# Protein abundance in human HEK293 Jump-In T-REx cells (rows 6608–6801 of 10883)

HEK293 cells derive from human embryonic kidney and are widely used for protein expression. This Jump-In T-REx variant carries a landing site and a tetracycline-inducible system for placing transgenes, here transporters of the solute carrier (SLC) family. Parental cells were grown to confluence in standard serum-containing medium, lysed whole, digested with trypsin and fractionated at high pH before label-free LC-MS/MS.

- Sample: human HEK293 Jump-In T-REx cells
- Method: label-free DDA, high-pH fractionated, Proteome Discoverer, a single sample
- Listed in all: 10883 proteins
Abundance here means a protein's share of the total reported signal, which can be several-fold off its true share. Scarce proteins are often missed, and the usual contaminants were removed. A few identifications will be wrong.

| Rank | Symbol | Accession | Name | Share (ppm) |
| --- | --- | --- | --- | --- |
| 6608 | ZNF740 | Q8NDX6 | Zinc finger protein 740 | 6.7 |
| 6609 | MED21 | Q13503 | Mediator of RNA polymerase II transcription subunit 21 | 6.7 |
| 6610 | CCDC71L | Q8N9Z2 | Coiled-coil domain-containing protein 71L | 6.7 |
| 6611 | CENPT | Q96BT3 | Centromere protein T | 6.7 |
| 6612 | POTEF | A5A3E0 | POTE ankyrin domain family member F | 6.7 |
| 6613 | AP5B1 | Q2VPB7 | AP-5 complex subunit beta-1 | 6.7 |
| 6614 | SLC9A1 | P19634 | Sodium/hydrogen exchanger 1 | 6.7 |
| 6615 | ZFP62 | Q8NB50 | Zinc finger protein 62 homolog | 6.6 |
| 6616 | HYI | Q5T013 | Putative hydroxypyruvate isomerase | 6.6 |
| 6617 | EFCAB14 | O75071 | EF-hand calcium-binding domain-containing protein 14 | 6.6 |
| 6618 | TMCC3 | Q9ULS5 | Transmembrane and coiled-coil domain protein 3 | 6.6 |
| 6619 | MTBP | Q96DY7 | Mdm2-binding protein | 6.6 |
| 6620 | GALC | P54803 | Galactocerebrosidase | 6.6 |
| 6621 | PPP2R3C | Q969Q6 | Serine/threonine-protein phosphatase 2A regulatory subunit B'' subunit gamma | 6.6 |
| 6622 | SNTA1 | Q13424 | Alpha-1-syntrophin | 6.6 |
| 6623 | POFUT2 | Q9Y2G5 | GDP-fucose protein O-fucosyltransferase 2 | 6.6 |
| 6624 | SAMD11 | Q96NU1 | Sterile alpha motif domain-containing protein 11 | 6.6 |
| 6625 | HSPA1L | P34931 | Heat shock 70 kDa protein 1-like | 6.6 |
| 6626 | CAV2 | P51636 | Caveolin-2 | 6.6 |
| 6627 | COQ10B | Q9H8M1 | Coenzyme Q-binding protein COQ10 homolog B, mitochondrial | 6.6 |
| 6628 | ZC3H3 | Q8IXZ2 | Zinc finger CCCH domain-containing protein 3 | 6.6 |
| 6629 | STK33 | Q9BYT3 | Serine/threonine-protein kinase 33 | 6.6 |
| 6630 | NTAQ1 | Q96HA8 | Protein N-terminal glutamine amidohydrolase | 6.6 |
| 6631 | MOCOS | Q96EN8 | Molybdenum cofactor sulfurase | 6.6 |
| 6632 | CUL9 | Q8IWT3 | Cullin-9 | 6.6 |
| 6633 | INPP5D | Q92835 | Phosphatidylinositol 3,4,5-trisphosphate 5-phosphatase 1 | 6.6 |
| 6634 | GIPC2 | Q8TF65 | PDZ domain-containing protein GIPC2 | 6.6 |
| 6635 | CAPRIN2 | Q6IMN6 | Caprin-2 | 6.6 |
| 6636 | EXPH5 | Q8NEV8 | Exophilin-5 | 6.6 |
| 6637 | KIFAP3 | Q92845 | Kinesin-associated protein 3 | 6.6 |
| 6638 | METTL25 | Q8N6Q8 | Probable methyltransferase-like protein 25 | 6.6 |
| 6639 | TROAP | Q12815 | Tastin | 6.6 |
| 6640 | MAP3K1 | Q13233 | Mitogen-activated protein kinase kinase kinase 1 | 6.6 |
| 6641 | PROSER1 | Q86XN7 | Proline and serine-rich protein 1 | 6.6 |
| 6642 | MYLK | Q15746 | Myosin light chain kinase, smooth muscle | 6.6 |
| 6643 | ALKBH6 | Q3KRA9 | Probable RNA/DNA demethylase ALKBH6 | 6.6 |
| 6644 | SLC4A7 | Q9Y6M7 | Sodium bicarbonate cotransporter 3 | 6.6 |
| 6645 | ING5 | Q8WYH8 | Inhibitor of growth protein 5 | 6.5 |
| 6646 | GFPT2 | O94808 | Glutamine--fructose-6-phosphate aminotransferase [isomerizing] 2 | 6.5 |
| 6647 | STARD13 | Q9Y3M8 | StAR-related lipid transfer protein 13 | 6.5 |
| 6648 | TNFRSF21 | O75509 | Tumor necrosis factor receptor superfamily member 21 | 6.5 |
| 6649 | RTEL1 | Q9NZ71 | Regulator of telomere elongation helicase 1 | 6.5 |
| 6650 | ARHGAP32 | A7KAX9 | Rho GTPase-activating protein 32 | 6.5 |
| 6651 | TIGD2 | Q4W5G0 | Tigger transposable element-derived protein 2 | 6.5 |
| 6652 | CD58 | P19256 | Lymphocyte function-associated antigen 3 | 6.5 |
| 6653 | JPH1 | Q9HDC5 | Junctophilin-1 | 6.5 |
| 6654 | SCLT1 | Q96NL6 | Sodium channel and clathrin linker 1 | 6.5 |
| 6655 | CDKN3 | Q16667 | Cyclin-dependent kinase inhibitor 3 | 6.5 |
| 6656 | PPP1R35 | Q8TAP8 | Protein phosphatase 1 regulatory subunit 35 | 6.5 |
| 6657 | SLC2A13 | Q96QE2 | Proton myo-inositol cotransporter | 6.5 |
| 6658 | CCNDBP1 | O95273 | Cyclin-D1-binding protein 1 | 6.5 |
| 6659 | SLC25A29 | Q8N8R3 | Mitochondrial basic amino acids transporter | 6.5 |
| 6660 | NET1 | Q7Z628 | Neuroepithelial cell-transforming gene 1 protein | 6.5 |
| 6661 | PIP5K1C | O60331 | Phosphatidylinositol 4-phosphate 5-kinase type-1 gamma | 6.5 |
| 6662 | PNMA2 | Q9UL42 | Paraneoplastic antigen Ma2 | 6.5 |
| 6663 | USP4 | Q13107 | Ubiquitin carboxyl-terminal hydrolase 4 | 6.5 |
| 6664 | FABP7 | O15540 | Fatty acid-binding protein, brain | 6.5 |
| 6665 | AKR1C2 | P52895 | Aldo-keto reductase family 1 member C2 | 6.4 |
| 6666 | JDP2 | Q8WYK2 | Jun dimerization protein 2 | 6.4 |
| 6667 | PRKAB2 | O43741 | 5'-AMP-activated protein kinase subunit beta-2 | 6.4 |
| 6668 | YPEL5 | P62699 | Protein yippee-like 5 | 6.4 |
| 6669 | BCL11A | Q9H165 | BCL11 transcription factor A | 6.4 |
| 6670 | FSTL1 | Q12841 | Follistatin-related protein 1 | 6.4 |
| 6671 | SECISBP2L | Q93073 | Selenocysteine insertion sequence-binding protein 2-like | 6.4 |
| 6672 | CSNK1G2 | P78368 | Casein kinase I isoform gamma-2 | 6.4 |
| 6673 | ICA1L | Q8NDH6 | Islet cell autoantigen 1-like protein | 6.4 |
| 6674 | SNRK | Q9NRH2 | SNF-related serine/threonine-protein kinase | 6.4 |
| 6675 | ANGEL2 | Q5VTE6 | Protein angel homolog 2 | 6.4 |
| 6676 | SERTAD2 | Q14140 | SERTA domain-containing protein 2 | 6.4 |
| 6677 | HROB | Q8N3J3 | Homologous recombination OB-fold protein | 6.4 |
| 6678 | AFG1L | Q8WV93 | AFG1-like ATPase | 6.4 |
| 6679 | GID4 | Q8IVV7 | Glucose-induced degradation protein 4 homolog | 6.4 |
| 6680 | LYRM2 | Q9NU23 | LYR motif-containing protein 2 | 6.4 |
| 6681 | MED22 | Q15528 | Mediator of RNA polymerase II transcription subunit 22 | 6.4 |
| 6682 | DCAF16 | Q9NXF7 | DDB1- and CUL4-associated factor 16 | 6.4 |
| 6683 | PRR5 | P85299 | Proline-rich protein 5 | 6.4 |
| 6684 | ZHX3 | Q9H4I2 | Zinc fingers and homeoboxes protein 3 | 6.4 |
| 6685 | HEMK2 | Q9Y5N5 | Methyltransferase HEMK2 | 6.4 |
| 6686 | ALKBH3 | Q96Q83 | Alpha-ketoglutarate-dependent dioxygenase alkB homolog 3 | 6.4 |
| 6687 | BAG4 | O95429 | BAG family molecular chaperone regulator 4 | 6.4 |
| 6688 | NOL3 | O60936 | Nucleolar protein 3 | 6.4 |
| 6689 | TNFRSF18 | Q9Y5U5 | Tumor necrosis factor receptor superfamily member 18 | 6.4 |
| 6690 | NAAA | Q02083 | N-acylethanolamine-hydrolyzing acid amidase | 6.4 |
| 6691 | PCNX3 | Q9H6A9 | Pecanex-like protein 3 | 6.4 |
| 6692 | FBXO17 | Q96EF6 | F-box only protein 17 | 6.4 |
| 6693 | MUS81 | Q96NY9 | Structure-specific endonuclease subunit MUS81 | 6.3 |
| 6694 | PTRH1 | Q86Y79 | Peptidyl-tRNA hydrolase | 6.3 |
| 6695 | GZF1 | Q9H116 | GDNF-inducible zinc finger protein 1 | 6.3 |
| 6696 | EVI5L | Q96CN4 | EVI5-like protein | 6.3 |
| 6697 | PRKCZ | Q05513 | Protein kinase C zeta type | 6.3 |
| 6698 | VCAN | P13611 | Versican core protein | 6.3 |
| 6699 | NDUFAF5 | Q5TEU4 | Arginine-hydroxylase NDUFAF5, mitochondrial | 6.3 |
| 6700 | RRM2B | Q7LG56 | Ribonucleoside-diphosphate reductase subunit M2 B | 6.3 |
| 6701 | ITM2C | Q9NQX7 | Integral membrane protein 2C | 6.3 |
| 6702 | MRPL33 | O75394 | Large ribosomal subunit protein bL33m | 6.3 |
| 6703 | EEF1AKMT1 | Q8WVE0 | EEF1A lysine methyltransferase 1 | 6.3 |
| 6704 | ATG13 | O75143 | Autophagy-related protein 13 | 6.3 |
| 6705 | MFHAS1 | Q9Y4C4 | Malignant fibrous histiocytoma-amplified sequence 1 | 6.3 |
| 6706 | ABCC10 | Q5T3U5 | ATP-binding cassette sub-family C member 10 | 6.3 |
| 6707 | TBCK | Q8TEA7 | TBC domain-containing protein kinase-like protein | 6.3 |
| 6708 | CEP152 | O94986 | Centrosomal protein of 152 kDa | 6.3 |
| 6709 | LSM11 | P83369 | U7 snRNA-associated Sm-like protein LSm11 | 6.3 |
| 6710 | RCAN3 | Q9UKA8 | Calcipressin-3 | 6.3 |
| 6711 | TEAD1 | P28347 | Transcriptional enhancer factor TEF-1 | 6.3 |
| 6712 | STK32C | Q86UX6 | Serine/threonine-protein kinase 32C | 6.3 |
| 6713 | ZNF581 | Q9P0T4 | Zinc finger protein 581 | 6.3 |
| 6714 | RNF169 | Q8NCN4 | E3 ubiquitin-protein ligase RNF169 | 6.3 |
| 6715 | CNOT6 | Q9ULM6 | CCR4-NOT transcription complex subunit 6 | 6.3 |
| 6716 | TMEM256 | Q8N2U0 | Transmembrane protein 256 | 6.3 |
| 6717 | MUC5B | Q9HC84 | Mucin-5B | 6.3 |
| 6718 | STARD10 | Q9Y365 | START domain-containing protein 10 | 6.3 |
| 6719 | GKAP1 | Q5VSY0 | G kinase-anchoring protein 1 | 6.3 |
| 6720 | STK16 | O75716 | Serine/threonine-protein kinase 16 | 6.3 |
| 6721 | MCM9 | Q9NXL9 | DNA helicase MCM9 | 6.3 |
| 6722 | IL18 | Q14116 | Interleukin-18 | 6.2 |
| 6723 | WHAMM | Q8TF30 | WASP homolog-associated protein with actin, membranes and microtubules | 6.2 |
| 6724 | ZBTB7B | O15156 | Zinc finger and BTB domain-containing protein 7B | 6.2 |
| 6725 | TMEM222 | Q9H0R3 | Transmembrane protein 222 | 6.2 |
| 6726 | AEBP2 | Q6ZN18 | Zinc finger protein AEBP2 | 6.2 |
| 6727 | PLXNC1 | O60486 | Plexin-C1 | 6.2 |
| 6728 | ATP5MF | P56134 | ATP synthase F(0) complex subunit f, mitochondrial | 6.2 |
| 6729 | TBC1D25 | Q3MII6 | TBC1 domain family member 25 | 6.2 |
| 6730 | GTPBP8 | Q8N3Z3 | GTP-binding protein 8 | 6.2 |
| 6731 | ZXDC | Q2QGD7 | Zinc finger protein ZXDC | 6.2 |
| 6732 | PPP1R15B | Q5SWA1 | Protein phosphatase 1 regulatory subunit 15B | 6.2 |
| 6733 | CLASRP | Q8N2M8 | CLK4-associating serine/arginine rich protein | 6.2 |
| 6734 | DEPTOR | Q8TB45 | DEP domain-containing mTOR-interacting protein | 6.2 |
| 6735 | METTL2B | Q6P1Q9 | tRNA N(3)-cytidine methyltransferase METTL2B | 6.2 |
| 6736 | UBE2F | Q969M7 | NEDD8-conjugating enzyme UBE2F | 6.2 |
| 6737 | RASSF2 | P50749 | Ras association domain-containing protein 2 | 6.2 |
| 6738 | ADGRA3 | Q8IWK6 | Adhesion G protein-coupled receptor A3 | 6.2 |
| 6739 | ANAPC10 | Q9UM13 | Anaphase-promoting complex subunit 10 | 6.2 |
| 6740 | MCF2L | O15068 | Guanine nucleotide exchange factor DBS | 6.2 |
| 6741 | DYNC1I1 | O14576 | Cytoplasmic dynein 1 intermediate chain 1 | 6.2 |
| 6742 | MORC4 | Q8TE76 | MORC family CW-type zinc finger protein 4 | 6.2 |
| 6743 | CETN3 | O15182 | Centrin-3 | 6.2 |
| 6744 | RUSF1 | Q96GQ5 | RUS family member 1 | 6.2 |
| 6745 | DZIP3 | Q86Y13 | E3 ubiquitin-protein ligase DZIP3 | 6.2 |
| 6746 | ESRP1 | Q6NXG1 | Epithelial splicing regulatory protein 1 | 6.2 |
| 6747 | MINDY1 | Q8N5J2 | Ubiquitin carboxyl-terminal hydrolase MINDY-1 | 6.2 |
| 6748 | SUMO3 | P55854 | Small ubiquitin-related modifier 3 | 6.2 |
| 6749 | MRGBP | Q9NV56 | MRG/MORF4L-binding protein | 6.2 |
| 6750 | TBL1X | O60907 | F-box-like/WD repeat-containing protein TBL1X | 6.2 |
| 6751 | RNF167 | Q9H6Y7 | E3 ubiquitin-protein ligase RNF167 | 6.1 |
| 6752 | PRMT9 | Q6P2P2 | Protein arginine N-methyltransferase 9 | 6.1 |
| 6753 | GPCPD1 | Q9NPB8 | Glycerophosphocholine phosphodiesterase GPCPD1 | 6.1 |
| 6754 | STX16 | O14662 | Syntaxin-16 | 6.1 |
| 6755 | NSMAF | Q92636 | Protein FAN | 6.1 |
| 6756 | DLGAP4 | Q9Y2H0 | Disks large-associated protein 4 | 6.1 |
| 6757 | FAHD2A | Q96GK7 | Oxaloacetate tautomerase FAHD2A, mitochondrial | 6.1 |
| 6758 | GORAB | Q5T7V8 | RAB6-interacting golgin | 6.1 |
| 6759 | ALKBH8 | Q96BT7 | tRNA (carboxymethyluridine(34)-5-O)-methyltransferase ALKBH8 | 6.1 |
| 6760 | LIMS2 | Q7Z4I7 | LIM and senescent cell antigen-like-containing domain protein 2 | 6.1 |
| 6761 | TMEM41A | Q96HV5 | Transmembrane protein 41A | 6.1 |
| 6762 | ATP11A | P98196 | Phospholipid-transporting ATPase IH | 6.1 |
| 6763 | B3GALNT2 | Q8NCR0 | UDP-GalNAc:beta-1,3-N-acetylgalactosaminyltransferase 2 | 6.1 |
| 6764 | HLA-F | P30511 | HLA class I histocompatibility antigen, alpha chain F | 6.1 |
| 6765 | KLC3 | Q6P597 | Kinesin light chain 3 | 6.1 |
| 6766 | ARHGDIB | P52566 | Rho GDP-dissociation inhibitor 2 | 6.1 |
| 6767 | OPA3 | Q9H6K4 | Optic atrophy 3 protein | 6.1 |
| 6768 | CDCA5 | Q96FF9 | Sororin | 6.1 |
| 6769 | PSMC3IP | Q9P2W1 | Homologous-pairing protein 2 homolog | 6.1 |
| 6770 | PTPRA | P18433 | Receptor-type tyrosine-protein phosphatase alpha | 6.1 |
| 6771 | MGAT5 | Q09328 | Alpha-1,6-mannosylglycoprotein 6-beta-N-acetylglucosaminyltransferase A | 6.1 |
| 6772 | DOCK10 | Q96BY6 | Dedicator of cytokinesis protein 10 | 6.1 |
| 6773 | COCH | O43405 | Cochlin | 6.1 |
| 6774 | ATXN7L3B | Q96GX2 | Ataxin-7-like protein 3B | 6.1 |
| 6775 | ZSCAN21 | Q9Y5A6 | Zinc finger and SCAN domain-containing protein 21 | 6.1 |
| 6776 | ANTXR1 | Q9H6X2 | Anthrax toxin receptor 1 | 6.1 |
| 6777 | PCSK6 | P29122 | Proprotein convertase subtilisin/kexin type 6 | 6.1 |
| 6778 | MRPL41 | Q8IXM3 | Large ribosomal subunit protein mL41 | 6 |
| 6779 | FRMD4A | Q9P2Q2 | FERM domain-containing protein 4A | 6 |
| 6780 | RASSF7 | Q02833 | Ras association domain-containing protein 7 | 6 |
| 6781 | GLB1L2 | Q8IW92 | Beta-galactosidase-1-like protein 2 | 6 |
| 6782 | GSDME | O60443 | Gasdermin-E | 6 |
| 6783 | MAGED1 | Q9Y5V3 | Melanoma-associated antigen D1 | 6 |
| 6784 | PPP3CC | P48454 | Serine/threonine-protein phosphatase 2B catalytic subunit gamma isoform | 6 |
| 6785 | PLEKHA4 | Q9H4M7 | Pleckstrin homology domain-containing family A member 4 | 6 |
| 6786 | TAF9B | Q9HBM6 | Transcription initiation factor TFIID subunit 9B | 6 |
| 6787 | COQ4 | Q9Y3A0 | Ubiquinone biosynthesis protein COQ4 homolog, mitochondrial | 6 |
| 6788 | TSHZ3 | Q63HK5 | Teashirt homolog 3 | 6 |
| 6789 | SPATA20 | Q8TB22 | Spermatogenesis-associated protein 20 | 6 |
| 6790 | IL17RA | Q96F46 | Interleukin-17 receptor A | 6 |
| 6791 | ARHGEF10L | Q9HCE6 | Rho guanine nucleotide exchange factor 10-like protein | 6 |
| 6792 | HES1 | Q14469 | Transcription factor HES-1 | 6 |
| 6793 | MRM2 | Q9UI43 | rRNA methyltransferase 2, mitochondrial | 6 |
| 6794 | MAP3K5 | Q99683 | Mitogen-activated protein kinase kinase kinase 5 | 6 |
| 6795 | MLANA | Q16655 | Melanoma antigen recognized by T-cells 1 | 6 |
| 6796 | BIN1 | O00499 | Myc box-dependent-interacting protein 1 | 6 |
| 6797 | PTTG1 | O95997 | Securin | 6 |
| 6798 | N4BP2 | Q86UW6 | NEDD4-binding protein 2 | 6 |
| 6799 | SIGIRR | Q6IA17 | Single Ig IL-1-related receptor | 6 |
| 6800 | EVA1A | Q9H8M9 | Protein eva-1 homolog A | 6 |
| 6801 | PLEK2 | Q9NYT0 | Pleckstrin-2 | 6 |